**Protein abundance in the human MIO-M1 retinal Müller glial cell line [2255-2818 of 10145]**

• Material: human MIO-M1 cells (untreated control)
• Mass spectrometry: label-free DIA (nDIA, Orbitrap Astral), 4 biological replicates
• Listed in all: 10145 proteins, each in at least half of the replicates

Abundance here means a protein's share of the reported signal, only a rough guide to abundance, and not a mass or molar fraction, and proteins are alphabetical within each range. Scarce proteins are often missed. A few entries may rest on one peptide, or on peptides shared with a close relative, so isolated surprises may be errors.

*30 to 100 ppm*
symbol,name
AAAS,Aladin
AACS,Acetoacetyl-CoA synthetase
AAMDC,Mth938 domain-containing protein
AARS2,"Alanine--tRNA ligase, mitochondrial"
ABI1,Abl interactor 1
ABI2,Abl interactor 2
ABR,Active breakpoint cluster region-related protein
ACBD6,Acyl-CoA-binding domain-containing protein 6
ACTL6B,Actin-like protein 6B
ADAM10,Disintegrin and metalloproteinase domain-containing protein 10
ADI1,Acireductone dioxygenase
AFAP1,Actin filament-associated protein 1
AGFG1,Arf-GAP domain and FG repeat-containing protein 1
AGL,Glycogen debranching enzyme
AGO1,Protein argonaute-1
AIDA,"Axin interactor, dorsalization-associated protein"
AK5,Adenylate kinase isoenzyme 5
AKAP12,A-kinase anchor protein 12
AKT1S1,Proline-rich AKT1 substrate 1
ALAD,Delta-aminolevulinic acid dehydratase
ALDH4A1,"Delta-1-pyrroline-5-carboxylate dehydrogenase, mitochondrial"
ALDH6A1,"Methylmalonate-semialdehyde/malonate-semialdehyde dehydrogenase [acylating], mitochondrial"
AMDHD2,N-acetylglucosamine-6-phosphate deacetylase
AMPH,Amphiphysin
ANKRD17,Ankyrin repeat domain-containing protein 17
ANLN,Anillin
ANXA13,Annexin A13
APIP,Methylthioribulose-1-phosphate dehydratase
APP,Amyloid-beta precursor protein
APPL2,DCC-interacting protein 13-beta
AQR,RNA helicase aquarius
ARFGAP1,ADP-ribosylation factor GTPase-activating protein 1
ARFGAP2,ADP-ribosylation factor GTPase-activating protein 2
ARHGAP18,Rho GTPase-activating protein 18
ARMC10,Armadillo repeat-containing protein 10
ARMCX3,Armadillo repeat-containing X-linked protein 3
ARMT1,Damage-control phosphatase ARMT1
ATAD1,Outer mitochondrial transmembrane helix translocase
ATAD2B,ATPase family AAA domain-containing protein 2B
ATCAY,Caytaxin
ATG7,Ubiquitin-like modifier-activating enzyme ATG7
ATP6V0C,V-type proton ATPase 16 kDa proteolipid subunit c
AUP1,Lipid droplet-regulating VLDL assembly factor AUP1
AXL,Tyrosine-protein kinase receptor UFO
BCAR1,Breast cancer anti-estrogen resistance protein 1
BCL10,B-cell lymphoma/leukemia 10
BCL2L1,Bcl-2-like protein 1
BET1,BET1 homolog
BLOC1S2,Biogenesis of lysosome-related organelles complex 1 subunit 2
C11orf54,Ester hydrolase C11orf54
CAMK2G,Calcium/calmodulin-dependent protein kinase type II subunit gamma
CASK,Peripheral plasma membrane protein CASK
CBS,Cystathionine beta-synthase
CCDC50,Coiled-coil domain-containing protein 50
CCDC6,Coiled-coil domain-containing protein 6
CD109,CD109 antigen
CD2AP,CD2-associated protein
CDC23,Cell division cycle protein 23 homolog
CDK11B,Cyclin-dependent kinase 11B
CDK5RAP3,CDK5 regulatory subunit-associated protein 3
CDK9,Cyclin-dependent kinase 9
CDKN2C,Cyclin-dependent kinase 4 inhibitor C
CENPF,Centromere protein F
CFAP20,Cilia- and flagella-associated protein 20
CGGBP1,CGG triplet repeat-binding protein 1
CHAMP1,Chromosome alignment-maintaining phosphoprotein 1
CHMP1A,Charged multivesicular body protein 1a
CHMP3,Charged multivesicular body protein 3
CHMP7,Charged multivesicular body protein 7
CHP1,Calcineurin B homologous protein 1
CHRAC1,Chromatin accessibility complex protein 1
CIP2A,Protein CIP2A
CKM,Creatine kinase M-type
CKMT1A,"Creatine kinase U-type, mitochondrial"
CLCC1,Chloride channel CLIC-like protein 1
CLIP2,CAP-Gly domain-containing linker protein 2
CLPB,Mitochondrial disaggregase
CLPP,"ATP-dependent Clp protease proteolytic subunit, mitochondrial"
CLPTM1,Putative lipid scramblase CLPTM1
CLUH,Clustered mitochondria protein homolog
CMAS,N-acylneuraminate cytidylyltransferase
CMBL,Carboxymethylenebutenolidase homolog
CNOT10,CCR4-NOT transcription complex subunit 10
CNOT2,CCR4-NOT transcription complex subunit 2
CNOT3,CCR4-NOT transcription complex subunit 3
CNOT9,CCR4-NOT transcription complex subunit 9
CNPY4,Protein canopy homolog 4
COA3,"Cytochrome c oxidase assembly factor 3 homolog, mitochondrial"
COL5A1,Collagen alpha-1(V) chain
COMMD10,COMM domain-containing protein 10
COMMD2,COMM domain-containing protein 2
COMMD3,COMM domain-containing protein 3
COMMD4,COMM domain-containing protein 4
COPS7B,COP9 signalosome complex subunit 7b
CPD,Carboxypeptidase D
CPSF1,Cleavage and polyadenylation specificity factor subunit 1
CRAT,Carnitine O-acetyltransferase
CREB1,Cyclic AMP-responsive element-binding protein 1
CRMP1,Dihydropyrimidinase-related protein 1
CRYZL1,Quinone oxidoreductase-like protein 1
CSTF2T,Cleavage stimulation factor subunit 2 tau variant
CTSL,Procathepsin L
CUL5,Cullin-5
DCAKD,Dephospho-CoA kinase domain-containing protein
DCTN4,Dynactin subunit 4
DCXR,L-xylulose reductase
DDX41,Probable ATP-dependent RNA helicase DDX41
DDX54,ATP-dependent RNA helicase DDX54
DHPS,Deoxyhypusine synthase
DHRS4,Dehydrogenase/reductase SDR family member 4
DHX29,ATP-dependent RNA helicase DHX29
DHX8,ATP-dependent RNA helicase DHX8
DLG1,Disks large homolog 1
DNAH5,Dynein axonemal heavy chain 5
DNAJB6,DnaJ homolog subfamily B member 6
DNAJC10,DnaJ homolog subfamily C member 10
DNAJC11,DnaJ homolog subfamily C member 11
DNASE2,Deoxyribonuclease-2-alpha
DOCK7,Dedicator of cytokinesis protein 7
DOHH,Deoxyhypusine hydroxylase
DPY30,Protein dpy-30 homolog
DYNLT1,Dynein light chain Tctex-type 1
EDC3,Enhancer of mRNA-decapping protein 3
EGFR,Epidermal growth factor receptor
ELMOD2,ELMO domain-containing protein 2
ELP1,Elongator complex protein 1
EMC3,ER membrane protein complex subunit 3
EMC7,Endoplasmic reticulum membrane protein complex subunit 7
ENOPH1,Enolase-phosphatase E1
ENPP1,Ectonucleotide pyrophosphatase/phosphodiesterase family member 1
EPB41L3,Band 4.1-like protein 3
ERAP1,Endoplasmic reticulum aminopeptidase 1
ERC1,ELKS/Rab6-interacting/CAST family member 1
ERGIC3,Endoplasmic reticulum-Golgi intermediate compartment protein 3
EVA1A,Protein eva-1 homolog A
EXOC2,Exocyst complex component 2
EXOSC2,Exosome complex component RRP4
EXOSC3,Exosome complex component RRP40
EXOSC4,Exosome complex component RRP41
EXOSC6,Exosome complex component MTR3
FAF1,FAS-associated factor 1
FAM114A2,Protein FAM114A2
FAM162A,Protein FAM162A
FANCI,Fanconi anemia group I protein
FAR1,Fatty acyl-CoA reductase 1
FBXL18,F-box/LRR-repeat protein 18
FHL2,Four and a half LIM domains protein 2
FILIP1L,Filamin A-interacting protein 1-like
FITM2,Acyl-coenzyme A diphosphatase FITM2
FLAD1,FAD synthase
FLYWCH2,FLYWCH family member 2
FOXK1,Forkhead box protein K1
FTL,Ferritin light chain
GALM,Galactose mutarotase
GALNT1,Polypeptide N-acetylgalactosaminyltransferase 1
GATAD2B,Transcriptional repressor p66-beta
GCDH,"Glutaryl-CoA dehydrogenase, mitochondrial"
GEMIN5,Gem-associated protein 5
GINS3,DNA replication complex GINS protein PSF3
GIPC1,PDZ domain-containing protein GIPC1
GIT1,ARF GTPase-activating protein GIT1
GLMN,Glomulin
GLTP,Glycolipid transfer protein
GMDS,"GDP-mannose 4,6 dehydratase"
GNA13,Guanine nucleotide-binding protein subunit alpha-13
GNAQ,Guanine nucleotide-binding protein G(q) subunit alpha
GNG5,Guanine nucleotide-binding protein G(I)/G(S)/G(O) subunit gamma-5
GNL1,Guanine nucleotide-binding protein-like 1
GNPNAT1,Glucosamine 6-phosphate N-acetyltransferase
GOLGA3,Golgin subfamily A member 3
GOLGA7,Golgin subfamily A member 7
GOLGB1,Golgin subfamily B member 1
GOSR2,Golgi SNAP receptor complex member 2
GPAA1,GPI-anchor transamidase component GPAA1
GPKOW,G-patch domain and KOW motifs-containing protein
GPN1,GPN-loop GTPase 1
GPX7,Glutathione peroxidase 7
GRSF1,G-rich sequence factor 1
GSDMD,Gasdermin-D
GSTM1,Glutathione S-transferase Mu 1
GSTM2,Glutathione S-transferase Mu 2
GTF2B,Transcription initiation factor IIB
GUSB,Beta-glucuronidase
HACD2,Very-long-chain (3R)-3-hydroxyacyl-CoA dehydratase 2
HDAC6,Protein deacetylase HDAC6
HEBP1,Heme-binding protein 1
HECTD1,E3 ubiquitin-protein ligase HECTD1
HECW2,E3 ubiquitin-protein ligase HECW2
HK2,Hexokinase-2
HNRNPLL,Heterogeneous nuclear ribonucleoprotein L-like
HSPA14,Heat shock 70 kDa protein 14
HTRA2,"Serine protease HTRA2, mitochondrial"
HYPK,Huntingtin-interacting protein K
IAH1,Isoamyl acetate-hydrolyzing esterase 1 homolog
IDH3G,"Isocitrate dehydrogenase [NAD] subunit gamma, mitochondrial"
IFIT5,Interferon-induced protein with tetratricopeptide repeats 5
IFT25,Intraflagellar transport protein 25 homolog
ILKAP,Integrin-linked kinase-associated serine/threonine phosphatase 2C
INTS11,Integrator complex subunit 11
IPO8,Importin-8
IRF2BPL,Probable E3 ubiquitin-protein ligase IRF2BPL
ISOC1,Isochorismatase domain-containing protein 1
ITGA5,Integrin alpha-5
ITGAE,Integrin alpha-E
ITGB5,Integrin beta-5
IWS1,Protein IWS1 homolog
KDELR2,ER lumen protein-retaining receptor 2
KGD4,Alpha-ketoglutarate dehydrogenase component 4
KIF11,Kinesin-like protein KIF11
KIF13B,Kinesin-like protein KIF13B
KIF2C,Kinesin-like protein KIF2C
KIF9,Kinesin-like protein KIF9
KNTC1,Kinetochore-associated protein 1
KRTCAP2,Dolichyl-diphosphooligosaccharide--protein glycosyltransferase subunit KCP2
KYAT3,Kynurenine--oxoglutarate transaminase 3
LACTB,"Serine beta-lactamase-like protein LACTB, mitochondrial"
LACTB2,Endoribonuclease LACTB2
LAMTOR2,Ragulator complex protein LAMTOR2
LAMTOR4,Ragulator complex protein LAMTOR4
LAS1L,Ribosomal biogenesis protein LAS1L
LEMD2,LEM domain-containing protein 2
LEMD3,Inner nuclear membrane protein Man1
LIG3,DNA ligase 3
LIN7A,Protein lin-7 homolog A
LOC102724159,Utp12 domain-containing protein
LPCAT2,Lysophosphatidylcholine acyltransferase 2
LRP1,Prolow-density lipoprotein receptor-related protein 1
LRRFIP2,Leucine-rich repeat flightless-interacting protein 2
LSG1,Large subunit GTPase 1 homolog
LSM14B,Protein LSM14 homolog B
LTV1,Protein LTV1 homolog
LUZP1,Leucine zipper protein 1
LYPLA2,Acyl-protein thioesterase 2
MAIP1,"m-AAA protease-interacting protein 1, mitochondrial"
MAN2A1,Alpha-mannosidase 2
MAN2C1,Alpha-mannosidase 2C1
MAP2K1,Dual specificity mitogen-activated protein kinase kinase 1
MAP2K3,Dual specificity mitogen-activated protein kinase kinase 3
MAP7D1,MAP7 domain-containing protein 1
MAPRE2,Microtubule-associated protein RP/EB family member 2
MATK,Megakaryocyte-associated tyrosine-protein kinase
MCCC2,"Methylcrotonoyl-CoA carboxylase beta chain, mitochondrial"
MEPCE,7SK snRNA methylphosphate capping enzyme
METAP1,Methionine aminopeptidase 1
MFF,Mitochondrial fission factor
MINPP1,Multiple inositol polyphosphate phosphatase 1
MIX23,Protein MIX23
MLLT11,Protein AF1q
MMUT,"Methylmalonyl-CoA mutase, mitochondrial"
MOCS2,Molybdopterin synthase catalytic subunit
MON2,Protein MON2 homolog
MPZL1,Myelin protein zero-like protein 1
MRC2,C-type mannose receptor 2
MRPL1,Large ribosomal subunit protein uL1m
MRPL14,Large ribosomal subunit protein uL14m
MRPL15,Large ribosomal subunit protein uL15m
MRPL18,Large ribosomal subunit protein uL18m
MRPL24,Large ribosomal subunit protein uL24m
MRPL28,Large ribosomal subunit protein bL28m
MRPL38,Large ribosomal subunit protein mL38
MRPL39,Large ribosomal subunit protein mL39
MRPL4,Large ribosomal subunit protein uL4m
MRPL45,Large ribosomal subunit protein mL45
MRPL47,Large ribosomal subunit protein uL29m
MRPL48,Large ribosomal subunit protein mL48
MRPL49,Large ribosomal subunit protein mL49
MRPL58,Large ribosomal subunit protein mL62
MRPL9,Large ribosomal subunit protein bL9m
MRPS22,Small ribosomal subunit protein mS22
MRPS6,Small ribosomal subunit protein bS6m
MRPS9,Small ribosomal subunit protein uS9m
MT-ATP6,ATP synthase F(0) complex subunit a
MT-ND2,NADH-ubiquinone oxidoreductase chain 2
MTOR,Serine/threonine-protein kinase mTOR
MVD,Diphosphomevalonate decarboxylase
MVK,Mevalonate kinase
MYLK,"Myosin light chain kinase, smooth muscle"
MYO18A,Unconventional myosin-XVIIIa
MYO5A,Unconventional myosin-Va
NAA10,N-alpha-acetyltransferase 10
NAA25,"N-alpha-acetyltransferase 25, NatB auxiliary subunit"
NCAPG,Condensin complex subunit 3
NCAPH,Condensin complex subunit 2
NCBP2,Nuclear cap-binding protein subunit 2
NDUFA12,NADH dehydrogenase [ubiquinone] 1 alpha subcomplex subunit 12
NDUFAB1,"Acyl carrier protein, mitochondrial"
NDUFAF2,NADH dehydrogenase [ubiquinone] 1 alpha subcomplex assembly factor 2
NDUFB3,NADH dehydrogenase [ubiquinone] 1 beta subcomplex subunit 3
NDUFB5,"NADH dehydrogenase [ubiquinone] 1 beta subcomplex subunit 5, mitochondrial"
NDUFB6,NADH dehydrogenase [ubiquinone] 1 beta subcomplex subunit 6
NDUFS4,"NADH dehydrogenase [ubiquinone] iron-sulfur protein 4, mitochondrial"
NELFCD,Negative elongation factor C/D
NELFE,Negative elongation factor E
NEMF,Ribosome quality control complex subunit NEMF
NHLRC2,NHL repeat-containing protein 2
NIF3L1,NIF3-like protein 1
NIFK,MKI67 FHA domain-interacting nucleolar phosphoprotein
NOL3,Nucleolar protein 3
NOSIP,Nitric oxide synthase-interacting protein
NPM3,Nucleoplasmin-3
NRM,Nurim
NSA2,Ribosome biogenesis protein NSA2 homolog
NT5DC1,5'-nucleotidase domain-containing protein 1
NTMT1,N-terminal Xaa-Pro-Lys N-methyltransferase 1
NUBP1,Cytosolic Fe-S cluster assembly factor NUBP1
NUBP2,Cytosolic Fe-S cluster assembly factor NUBP2
NUCKS1,Nuclear ubiquitous casein and cyclin-dependent kinase substrate 1
NUDCD2,NudC domain-containing protein 2
NUDCD3,NudC domain-containing protein 3
NUDT16,U8 snoRNA-decapping enzyme
NUDT2,Bis(5'-nucleosyl)-tetraphosphatase [asymmetrical]
NUDT3,Diphosphoinositol polyphosphate phosphohydrolase 1
NUFIP2,FMR1-interacting protein NUFIP2
NUP160,Nuclear pore complex protein Nup160
NUP214,Nuclear pore complex protein Nup214
OAS3,2'-5'-oligoadenylate synthase 3
OCIAD1,OCIA domain-containing protein 1
OSGEP,tRNA N6-adenosine threonylcarbamoyltransferase
OTUD6B,Deubiquitinase OTUD6B
PAF1,RNA polymerase II-associated factor 1 homolog
PAPOLA,Poly(A) polymerase alpha
PAPSS2,Bifunctional 3'-phosphoadenosine 5'-phosphosulfate synthase 2
PARN,Poly(A)-specific ribonuclease PARN
PATL1,Protein PAT1 homolog 1
PC,"Pyruvate carboxylase, mitochondrial"
PCK2,"Phosphoenolpyruvate carboxykinase [GTP], mitochondrial"
PCM1,Pericentriolar material 1 protein
PCYT2,Ethanolamine-phosphate cytidylyltransferase
PDCD4,Programmed cell death protein 4
PDPR,"Pyruvate dehydrogenase phosphatase regulatory subunit, mitochondrial"
PDS5A,Sister chromatid cohesion protein PDS5 homolog A
PELP1,"Proline-, glutamic acid- and leucine-rich protein 1"
PGM2L1,"Glucose 1,6-bisphosphate synthase"
PIGS,GPI-anchor transamidase component PIGS
PIGT,GPI-anchor transamidase component PIGT
PIH1D1,PIH1 domain-containing protein 1
PIK3CG,"Phosphatidylinositol 4,5-bisphosphate 3-kinase catalytic subunit gamma isoform"
PIR,Pirin
PITHD1,PITH domain-containing protein 1
PITPNA,Phosphatidylinositol transfer protein alpha isoform
PITRM1,"Presequence protease, mitochondrial"
PKN1,Serine/threonine-protein kinase N1
PKN2,Serine/threonine-protein kinase N2
PLAA,Phospholipase A-2-activating protein
PLCB3,"1-phosphatidylinositol 4,5-bisphosphate phosphodiesterase beta-3"
PLCG1,"1-phosphatidylinositol 4,5-bisphosphate phosphodiesterase gamma-1"
PLCH1,"1-phosphatidylinositol 4,5-bisphosphate phosphodiesterase eta-1"
PLPBP,Pyridoxal phosphate homeostasis protein
PNPLA8,Calcium-independent phospholipase A2-gamma
PNPO,Pyridoxine-5'-phosphate oxidase
POLD1,DNA polymerase delta catalytic subunit
POLE3,DNA polymerase epsilon subunit 3
POLE4,DNA polymerase epsilon subunit 4
POLR1G,DNA-directed RNA polymerase I subunit RPA34
POLR2A,DNA-directed RNA polymerase II subunit RPB1
POLR2C,DNA-directed RNA polymerase II subunit RPB3
POLR2H,"DNA-directed RNA polymerases I, II, and III subunit RPABC3"
POP1,Ribonucleases P/MRP protein subunit POP1
PPCS,Phosphopantothenate--cysteine ligase
PPIF,"Peptidyl-prolyl cis-trans isomerase F, mitochondrial"
PPIL1,Peptidyl-prolyl cis-trans isomerase-like 1
PPIL3,Peptidyl-prolyl cis-trans isomerase-like 3
PPIL4,Peptidyl-prolyl cis-trans isomerase-like 4
PPM1F,Protein phosphatase 1F
PPP1R9B,Neurabin-2
PPP2R5D,Serine/threonine-protein phosphatase 2A 56 kDa regulatory subunit delta isoform
PPP2R5E,Serine/threonine-protein phosphatase 2A 56 kDa regulatory subunit epsilon isoform
PPP4R3A,Serine/threonine-protein phosphatase 4 regulatory subunit 3A
PPP6C,Serine/threonine-protein phosphatase 6 catalytic subunit
PPP6R3,Serine/threonine-protein phosphatase 6 regulatory subunit 3
PRCP,Lysosomal Pro-X carboxypeptidase
PRIM1,DNA primase small subunit
PRIM2,DNA primase large subunit
PRKCA,Protein kinase C alpha type
PRKCB,Protein kinase C beta type
PRKRA,Interferon-inducible double-stranded RNA-dependent protein kinase activator A
PRRC2A,Protein PRRC2A
PRRX1,Paired mesoderm homeobox protein 1
PRXL2A,Peroxiredoxin-like 2A
PTGES2,Prostaglandin E synthase 2
PTK2,Focal adhesion kinase 1
PTPN23,Tyrosine-protein phosphatase non-receptor type 23
PTRH2,"Peptidyl-tRNA hydrolase 2, mitochondrial"
PUS1,Pseudouridylate synthase 1 homolog
PUS7,Pseudouridylate synthase 7 homolog
PWP1,Periodic tryptophan protein 1 homolog
PYCR3,Pyrroline-5-carboxylate reductase 3
PYM1,Partner of Y14 and mago
QNG1,Queuosine 5'-phosphate N-glycosylase/hydrolase
RAB27A,Ras-related protein Rab-27A
RAB3GAP1,Rab3 GTPase-activating protein catalytic subunit
RAB4B,Ras-related protein Rab-4B
RAB8B,Ras-related protein Rab-8B
RABEP2,Rab GTPase-binding effector protein 2
RABGGTB,Geranylgeranyl transferase type-2 subunit beta
RABIF,Guanine nucleotide exchange factor MSS4
RAI14,Ankycorbin
RANBP2,E3 SUMO-protein ligase RanBP2
RAP1A,Ras-related protein Rap-1A
RAP2A,Ras-related protein Rap-2a
RBM12,RNA-binding protein 12
RBM38,RNA-binding protein 38
RBM4,RNA-binding protein 4
RDH14,Retinol dehydrogenase 14
RER1,Protein RER1
RFC3,Replication factor C subunit 3
RFTN1,Raftlin
RIC8A,Chaperone Ric-8A
RIDA,2-iminobutanoate/2-iminopropanoate deaminase
RIN1,Ras and Rab interactor 1
RMDN3,Regulator of microtubule dynamics protein 3
RNF114,E3 ubiquitin-protein ligase RNF114
ROCK1,Rho-associated protein kinase 1
RPF2,Ribosome production factor 2 homolog
RPL36AL,Ribosomal protein eL42-like
RPL7L1,Ribosomal protein uL30-like
RPP30,Ribonuclease P protein subunit p30
RPRD1A,Regulation of nuclear pre-mRNA domain-containing protein 1A
RPS4Y1,"Small ribosomal subunit protein eS4, Y isoform 1"
RPS6KA3,Ribosomal protein S6 kinase alpha-3
RRAGB,Ras-related GTP-binding protein B
RRP1B,Ribosomal RNA processing protein 1 homolog B
RTF1,RNA polymerase-associated protein RTF1 homolog
RUFY1,RUN and FYVE domain-containing protein 1
S100B,Protein S100-B
SAAL1,Protein SAAL1
SAMHD1,Deoxynucleoside triphosphate triphosphohydrolase SAMHD1
SAP18,Histone deacetylase complex subunit SAP18
SCAMP1,Secretory carrier-associated membrane protein 1
SCAMP2,Secretory carrier-associated membrane protein 2
SCRN2,Secernin-2
SCYL2,SCY1-like protein 2
SEC16A,Protein transport protein Sec16A
SEC23B,Protein transport protein Sec23B
SEC24A,Protein transport protein Sec24A
SEC62,Translocation protein SEC62
SEH1L,Nucleoporin SEH1
SENP3,Sentrin-specific protease 3
SERPINB1,Leukocyte elastase inhibitor
SGCD,Delta-sarcoglycan
SH2D4A,SH2 domain-containing protein 4A
SH3GLB2,Endophilin-B2
SHC1,SHC-transforming protein 1
SHMT1,"Serine hydroxymethyltransferase, cytosolic"
SIGMAR1,Sigma non-opioid intracellular receptor 1
SKIC8,Superkiller complex protein 8
SLC25A20,Mitochondrial carnitine/acylcarnitine carrier protein
SLC29A1,Equilibrative nucleoside transporter 1
SLC44A1,Choline transporter-like protein 1
SLK,STE20-like serine/threonine-protein kinase
SLTM,SAFB-like transcription modulator
SMARCB1,SWI/SNF-related matrix-associated actin-dependent regulator of chromatin subfamily B member 1
SMARCC2,SWI/SNF complex subunit SMARCC2
SMNDC1,Survival of motor neuron-related-splicing factor 30
SMYD5,Protein-lysine N-trimethyltransferase SMYD5
SNAP29,Synaptosomal-associated protein 29
SNAPIN,SNARE-associated protein Snapin
SNF8,Vacuolar-sorting protein SNF8
SNRPC,U1 small nuclear ribonucleoprotein C
SNTB1,Beta-1-syntrophin
SNX12,Sorting nexin-12
SNX27,Sorting nexin-27
SNX4,Sorting nexin-4
SOAT1,Sterol O-acyltransferase 1
SP140L,Nuclear body protein SP140-like protein
SPAG7,Sperm-associated antigen 7
SPART,Spartin
SPATS2L,SPATS2-like protein
SPPL2A,Signal peptide peptidase-like 2A
SPTLC1,Serine palmitoyltransferase 1
SRC,Proto-oncogene tyrosine-protein kinase Src
SRPK2,SRSF protein kinase 2
STAG2,Cohesin subunit SA-2
STAM2,Signal transducing adapter molecule 2
STAT2,Signal transducer and activator of transcription 2
STEAP3,Metalloreductase STEAP3
STXBP1,Syntaxin-binding protein 1
SUMO1,Small ubiquitin-related modifier 1
SUN1,SUN domain-containing protein 1
SUN2,SUN domain-containing protein 2
SUPT5H,Transcription elongation factor SPT5
SYNM,Synemin
TACO1,Translational activator of cytochrome c oxidase 1
TAOK1,Serine/threonine-protein kinase TAO1
TAP1,Antigen peptide transporter 1
TATDN1,Deoxyribonuclease TATDN1
TBC1D10B,TBC1 domain family member 10B
TBC1D13,TBC1 domain family member 13
TBC1D23,TBC1 domain family member 23
TBCE,Tubulin-specific chaperone E
TBRG4,FAST kinase domain-containing protein 4
TCAF1,TRPM8 channel-associated factor 1
TERF2IP,Telomeric repeat-binding factor 2-interacting protein 1
TEX264,Testis-expressed protein 264
TGFB1I1,Transforming growth factor beta-1-induced transcript 1 protein
TGFBI,Transforming growth factor-beta-induced protein ig-h3
THEM6,Protein THEM6
THOC3,THO complex subunit 3
THUMPD1,THUMP domain-containing protein 1
TIGAR,"Fructose-2,6-bisphosphatase TIGAR"
TJP2,Tight junction protein 2
TKFC,Triokinase/FMN cyclase
TMEM119,Transmembrane protein 119
TMEM165,Putative divalent cation/proton antiporter TMEM165
TMEM205,Transmembrane protein 205
TMEM87A,Transmembrane protein 87A
TMEM97,Sigma intracellular receptor 2
TMTC3,Protein O-mannosyl-transferase TMTC3
TMX4,Thioredoxin-related transmembrane protein 4
TOR1AIP2,Torsin-1A-interacting protein 2
TP53I11,Tumor protein p53-inducible protein 11
TP53RK,EKC/KEOPS complex subunit TP53RK
TPX2,Targeting protein for Xklp2
TRAPPC1,Trafficking protein particle complex subunit 1
TRAPPC4,Trafficking protein particle complex subunit 4
TRIM16,Tripartite motif-containing protein 16
TRIM47,E3 ubiquitin-protein ligase TRIM47
TRIP11,Thyroid receptor-interacting protein 11
TRIP12,E3 ubiquitin-protein ligase TRIP12
TRMT6,tRNA (adenine(58)-N(1))-methyltransferase non-catalytic subunit TRM6
TSEN34,tRNA-splicing endonuclease subunit Sen34
TTC9C,Tetratricopeptide repeat protein 9C
TUBAL3,Tubulin alpha chain-like 3
TUBG1,Tubulin gamma-1 chain
TXNRD2,"Thioredoxin reductase 2, mitochondrial"
UBE2E2,Ubiquitin-conjugating enzyme E2 E2
UBE2T,Ubiquitin-conjugating enzyme E2 T
UBE2Z,Ubiquitin-conjugating enzyme E2 Z
UBE4A,Ubiquitin conjugation factor E4 A
UBFD1,Ubiquitin domain-containing protein UBFD1
UBL5,Ubiquitin-like protein 5
UBXN6,UBX domain-containing protein 6
UCHL3,Ubiquitin carboxyl-terminal hydrolase isozyme L3
UQCRFS1,"Cytochrome b-c1 complex subunit Rieske, mitochondrial"
USP15,Ubiquitin carboxyl-terminal hydrolase 15
USP4,Ubiquitin carboxyl-terminal hydrolase 4
UTP18,U3 small nucleolar RNA-associated protein 18 homolog
VAC14,Protein VAC14 homolog
VAMP7,Vesicle-associated membrane protein 7
VAV2,Guanine nucleotide exchange factor VAV2
VCAN,Versican core protein
VPS13C,Intermembrane lipid transfer protein VPS13C
VPS16,Vacuolar protein sorting-associated protein 16 homolog
VPS25,Vacuolar protein-sorting-associated protein 25
VPS26B,Vacuolar protein sorting-associated protein 26B
VPS28,Vacuolar protein sorting-associated protein 28 homolog
VPS45,Vacuolar protein sorting-associated protein 45
WASF2,Actin-binding protein WASF2
WASH3P/WASH2P,Putative WAS protein family homolog 3
WASHC3,WASH complex subunit 3
WDR11,WD repeat-containing protein 11
WDR3,WD repeat-containing protein 3
WDR36,WD repeat-containing protein 36
WDR4,tRNA (guanine-N(7)-)-methyltransferase non-catalytic subunit WDR4
WDR5,WD repeat-containing protein 5
WDR74,WD repeat-containing protein 74
WDR82,WD repeat-containing protein 82
YAP1,Transcriptional coactivator YAP1
YTHDF2,YTH domain-containing family protein 2
ZC3H14,Zinc finger CCCH domain-containing protein 14
ZC3H15,Zinc finger CCCH domain-containing protein 15
ZFPL1,Zinc finger protein-like 1
ZPR1,Zinc finger protein ZPR1
ZRANB2,Zinc finger Ran-binding domain-containing protein 2